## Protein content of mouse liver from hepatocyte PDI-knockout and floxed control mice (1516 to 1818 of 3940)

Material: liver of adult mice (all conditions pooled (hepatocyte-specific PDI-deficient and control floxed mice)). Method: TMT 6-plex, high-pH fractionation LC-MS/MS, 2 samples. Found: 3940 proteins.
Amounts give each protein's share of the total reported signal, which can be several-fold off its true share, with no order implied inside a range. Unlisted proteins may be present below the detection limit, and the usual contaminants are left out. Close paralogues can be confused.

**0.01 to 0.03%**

| gene name | accession |
| --- | --- |
| Aadat | Q9WVM8 |
| Acyp1 | P56376 |
| Adsl | P54822 |
| Agfg2 | Q80WC7 |
| Agpat2 | Q8K3K7 |
| Ahsg | P29699 |
| Aif1 | O70200 |
| Aip | O08915 |
| Akr1e2 | Q9DCT1 |
| Apoh | Q01339 |
| Arf6 | P62331 |
| Arhgdib | Q61599 |
| Arhgef1 | Q61210 |
| Arpc1a | Q9R0Q6 |
| Arpc3 | Q9JM76 |
| Arpc4 | P59999 |
| Ascc3 | E9PZJ8 |
| Aspg | A0JNU3 |
| Atl2 | Q6PA06 |
| Atp2b4 | Q6Q477 |
| Atp5f1e | P56382 |
| Atp5mj | P56379 |
| Bche | Q03311 |
| Blvrb | Q923D2 |
| Bub3 | Q9WVA3 |
| C8g | Q8VCG4 |
| Ca8 | P28651 |
| Cacybp | Q9CXW3 |
| Capn1 | O35350 |
| Casp1 | P29452 |
| Cd38 | P56528 |
| Ceacam1 | P31809 |
| Ces2c | Q91WG0 |
| Chchd2 | Q9D1L0 |
| Chmp2a | Q9DB34 |
| Clic1 | Q9Z1Q5 |
| Clmn | Q8C5W0 |
| Clpb | Q60649 |
| Clta | O08585 |
| Cmah | Q61419 |
| Cmas | Q99KK2 |
| Cmpk2 | Q3U5Q7 |
| Cnbp | P53996 |
| Coasy | Q9DBL7 |
| Col18a1 | P39061 |
| Colgalt1 | Q8K297 |
| Cops2 | P61202 |
| Cops3 | O88543 |
| Cops5 | O35864 |
| Cpb2 | Q9JHH6 |
| Cpsf7 | Q8BTV2 |
| Cse1l | Q9ERK4 |
| Csnk2b | P67871 |
| Csrp1 | P97315 |
| Ctnnbl1 | Q9CWL8 |
| Cyp8b1 | O88962 |
| Czib | Q8BHG2 |
| Ddah2 | Q99LD8 |
| Ddrgk1 | Q80WW9 |
| Ddx39a | Q8VDW0 |
| Deptor | Q570Y9 |
| Dhrs11 | Q3U0B3 |
| Dnajc10 | Q9DC23 |
| Dnajc25 | A2ALW5 |
| Dnajc8 | Q6NZB0 |
| Dsc2 | P55292 |
| Dsg2 | O55111 |
| Dynll2 | Q9D0M5 |
| Edf1 | Q9JMG1 |
| Efl1 | Q8C0D5 |
| Eif3e | P60229 |
| Eif3g | Q9Z1D1 |
| Eif3m | Q99JX4 |
| Eif4h | Q9WUK2 |
| Elavl1 | P70372 |
| Emc3 | Q99KI3 |
| Emc8 | O70378 |
| Endog | O08600 |
| Enoph1 | Q8BGB7 |
| Enpp1 | P06802 |
| Enpp4 | Q8BTJ4 |
| Ergic1 | Q9DC16 |
| Erlin1 | Q91X78 |
| Ewsr1 | Q61545 |
| Fabp2 | P55050 |
| Fahd2a | Q3TC72 |
| Fam98b | Q80VD1 |
| Fcgrt | Q61559 |
| Fdft1 | P53798 |
| Fis1 | Q9CQ92 |
| Fkbp15 | Q6P9Q6 |
| Fkbp3 | Q62446 |
| Fscn1 | Q61553 |
| Galm | Q8K157 |
| Gars1 | Q9CZD3 |
| Gbp3 | Q61107 |
| Gga2 | Q6P5E6 |
| Gimap4 | Q99JY3 |
| Gmfg | Q9ERL7 |
| Gna13 | P27601 |
| Gnas | P63094 |
| Golga4 | Q91VW5 |
| Gps1 | Q99LD4 |
| Gsdmd | Q9D8T2 |
| Gsta4 | P24472 |
| Gstm7 | Q80W21 |
| Gtf3c1 | Q8K284 |
| Gusb | P12265 |
| H1-3/H1-4 | P43277 |
| H2-Q7/H2-Q9 | P14429 |
| Hbs1l | Q69ZS7 |
| Hgs | Q99LI8 |
| Hmga1 | P17095 |
| Hnmt | Q91VF2 |
| Hp1bp3 | Q3TEA8 |
| Hpcal1/Hpca | P62748 |
| Hspbp1 | Q99P31 |
| Ilvbl | Q8BU33 |
| Ipo9 | Q91YE6 |
| Itih1 | Q61702 |
| Iyd | Q9DCX8 |
| Keg1 | Q9DCY0 |
| Khdrbs1 | Q60749 |
| Kif1c | O35071 |
| Kif21a | Q9QXL2 |
| Ktn1 | Q61595 |
| Lbr | Q3U9G9 |
| Lhpp | Q9D7I5 |
| Lims1 | Q99JW4 |
| Lpp | Q8BFW7 |
| Lsr | Q99KG5 |
| Macrod1 | Q922B1 |
| Mapk1 | P63085 |
| Mbl1 | P39039 |
| Mecr | Q9DCS3 |
| Mesd | Q9ERE7 |
| Mfn2 | Q80U63 |
| Mgll | O35678 |
| Mmaa | Q8C7H1 |
| Mob1a/Mob1b | Q921Y0 |
| Mospd2 | Q9CWP6 |
| Mrpl11 | Q9CQF0 |
| Mrpl12 | Q9DB15 |
| Mrpl45 | Q9D0Q7 |
| Mrps22 | Q9CXW2 |
| Mta2 | Q9R190 |
| Mtatp8 | P03930 |
| Mtch2 | Q791V5 |
| Mtss1 | Q8R1S4 |
| Mtx2 | O88441 |
| Mydgf | Q9CPT4 |
| Myo1e | E9Q634 |
| Naa16 | Q9DBB4 |
| Naalad2/Folh1 | Q9CZR2 |
| Nat8f1 | Q9JIZ0 |
| Nck1 | Q99M51 |
| Ndufa3 | Q9CQ91 |
| Ndufa5 | Q9CPP6 |
| Ndufa6 | Q9CQZ5 |
| Ndufa8 | Q9DCJ5 |
| Ndufaf2 | Q59J78 |
| Ndufb6 | Q3UIU2 |
| Nfic | P70255 |
| Nfs1 | Q9Z1J3 |
| Nipsnap3b | Q9CQE1 |
| Nme1 | P15532 |
| Nmi | O35309 |
| Nop2 | Q922K7 |
| Npc1 | O35604 |
| Nploc4 | P60670 |
| Nqo1 | Q64669 |
| Nsun2 | Q1HFZ0 |
| Nucks1 | Q80XU3 |
| Nudt7 | Q99P30 |
| Numb | Q9QZS3 |
| Ostf1 | Q62422 |
| Parp1 | P11103 |
| Parp14 | Q2EMV9 |
| Pcbd1 | P61458 |
| Pcbp2 | Q61990 |
| Pdk2 | Q9JK42 |
| Pds5b | Q4VA53 |
| Pdxdc1 | Q99K01 |
| Pepd | Q11136 |
| Pex1 | Q5BL07 |
| Pgap1 | Q3UUQ7 |
| Phkb | Q7TSH2 |
| Pi4ka | E9Q3L2 |
| Pik3ap1 | Q9EQ32 |
| Pisd | Q8BSF4 |
| Plvap | Q91VC4 |
| Pnn | O35691 |
| Pnpo | Q91XF0 |
| Ppfibp1 | Q8C8U0 |
| Ppm1a | P49443 |
| Ppm1b | P36993 |
| Ppm1g | Q61074 |
| Ppp1r21 | Q3TDD9 |
| Ppp2r2a | Q6P1F6 |
| Prcp | Q7TMR0 |
| Prelp | Q9JK53 |
| Prkacb | P68181 |
| Prkag1 | O54950 |
| Prpf19 | Q99KP6 |
| Prpsap1 | Q9D0M1 |
| Prrc2c | Q3TLH4 |
| Psmd9 | Q9CR00 |
| Pspc1 | Q8R326 |
| Ptgr3 | Q8BGC4 |
| Ptp4a2 | O70274 |
| Ptpn23 | Q6PB44 |
| Purb | O35295 |
| Pxn | Q8VI36 |
| Pycr3 | Q9DCC4 |
| Rab9a | Q9R0M6 |
| Rabggta | Q9JHK4 |
| Rae1 | Q8C570 |
| Rala | P63321 |
| Rcn1 | Q05186 |
| Rcn2 | Q8BP92 |
| Rdh11 | Q9QYF1 |
| Rhog | P84096 |
| Rnmt | Q9D0L8 |
| Rock2 | P70336 |
| Rpl13 | P47963 |
| Rpl28 | P41105 |
| Rpl35a | O55142 |
| Rps15 | P62843 |
| Rps15a | P62245 |
| Rps23 | P62267 |
| Rps27l/Rps27 | Q6ZWY3 |
| Rps28 | P62858 |
| Rrs1 | Q9CYH6 |
| Rtn4ip1 | Q924D0 |
| Rufy3 | Q9D394 |
| Samd9l | Q69Z37 |
| Scfd2 | Q8BTY8 |
| Sdf2 | Q9DCT5 |
| Sel1l | Q9Z2G6 |
| Sephs1 | Q8BH69 |
| Sephs2 | P97364 |
| Septin11 | Q8C1B7 |
| Serpinc1 | P32261 |
| Serpinf1 | P97298 |
| Sf3b3 | Q921M3 |
| Shc1 | P98083 |
| Slc16a1 | P53986 |
| Slc22a1 | O08966 |
| Slc25a23 | Q6GQS1 |
| Slc25a25 | A2ASZ8 |
| Slc26a1 | P58735 |
| Slco1b2 | Q9JJL3 |
| Slk | O54988 |
| Slmap | Q3URD3 |
| Smarca5 | Q91ZW3 |
| Smarcc2/Smarcc1 | Q6PDG5 |
| Snrnp70 | Q62376 |
| Snrpa1 | P57784 |
| Snx2 | Q9CWK8 |
| Soat2 | O88908 |
| Srprb | P47758 |
| Srrm2 | Q8BTI8 |
| Srsf6 | Q3TWW8 |
| Ssr4 | Q62186 |
| Stat2 | Q9WVL2 |
| Stat3 | P42227 |
| Stbd1 | Q8C7E7 |
| Stim1 | P70302 |
| Sub1 | P11031 |
| Supt5h | O55201 |
| Supv3l1 | Q80YD1 |
| Svil | Q8K4L3 |
| Tapbp | Q9R233 |
| Tcerg1 | Q8CGF7 |
| Tfam | P40630 |
| Thoc2 | B1AZI6 |
| Tinagl1 | Q99JR5 |
| Tm9sf4 | Q8BH24 |
| Tmed4 | Q8R1V4 |
| Top2b | Q64511 |
| Triobp | Q99KW3 |
| Tsn | Q62348 |
| Txnrd2 | Q9JLT4 |
| Uba5 | Q8VE47 |
| Ube2v1 | Q9CZY3 |
| Ubfd1 | Q78JW9 |
| Ufsp2 | Q99K23 |
| Uqcr10 | Q8R1I1 |
| Uqcrh | P99028 |
| Urad | Q283N4 |
| Usp4 | P35123 |
| Vat1 | Q62465 |
| Vnn3 | Q9QZ25 |
| Vps29 | Q9QZ88 |
| Washc5 | Q8C2E7 |
| Wbp2 | P97765 |
| Xpo1 | Q6P5F9 |
| Xpo7 | Q9EPK7 |
| Xrcc6 | P23475 |
| Xrn2 | Q9DBR1 |
| Ybx1 | P62960 |
| Znf598 | Q80YR4 |
| Zyx | Q62523 |